== Metabolites in the incubation buffer surrounding isolated mouse skeletal muscle mitochondria given palmitic acid ==

Mitochondria isolated from the skeletal muscle of young adult male mice were incubated in a potassium chloride/HEPES buffer containing 2.4 uM palmitic acid. This sample was taken at the start of the incubation. The buffer outside the mitochondria was collected by centrifugation and its small molecules were profiled by gas chromatography-mass spectrometry.

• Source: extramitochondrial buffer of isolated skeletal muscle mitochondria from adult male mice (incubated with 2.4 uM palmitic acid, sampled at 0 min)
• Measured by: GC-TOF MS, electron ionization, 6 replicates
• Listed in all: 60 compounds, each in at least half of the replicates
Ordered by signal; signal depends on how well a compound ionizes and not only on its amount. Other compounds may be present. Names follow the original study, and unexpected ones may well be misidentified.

• Oxalic acid
• Stearic acid
• Lactic acid
• Ethanolamine
• Succinic acid
• Palmitic acid
• Glycerol
• Pelargonic acid
• Fumaric acid
• Benzoic acid
• Pyroglutamic acid
• Malic acid
• Lauric acid
• Glycolic acid
• Glycine
• Capric acid
• MG 16:0
• Tyrosine
• 3-Hydroxypyridine
• MG 18:0
• Inosine
• Heptadecanoic acid
• Phenylalanine
• Palmitoleic acid
• Phosphoethanolamine
• Putrescine
• Nicotinic acid
• Pentadecanoic acid
• Myristic acid
• 2-Hydroxyvaleric acid
• Adipic acid
• MG 18:1
• Glucose
• Oleic acid
• Octadecanol
• 1-Hexadecanol
• Sorbitol
• Methionine
• Linoleic acid
• Hypoxanthine
• Threonine
• Aspartic acid
• Glycerol 3-phosphate
• Lysine
• Creatinine
• Tryptophan
• GABA
• Adenine
• 3-Hydroxybutyric acid
• 2-Ketoisocaproic acid
• Trehalose
• Ribose
• Fructose
• Sucrose
• Xanthine
• myo-Inositol
• AMP
• Ribose 5-phosphate
• Ribulose 5-phosphate
• Taurine

Stearic acid ranks near the top alongside oxalic acid, and palmitic acid, the added substrate, is also prominent. Lactate and the TCA-cycle acids succinate, fumarate and malate are also prominent. Some of the saturated fatty acids and benzoic acid can come from plastics and reagents, so they may not all be released by the mitochondria.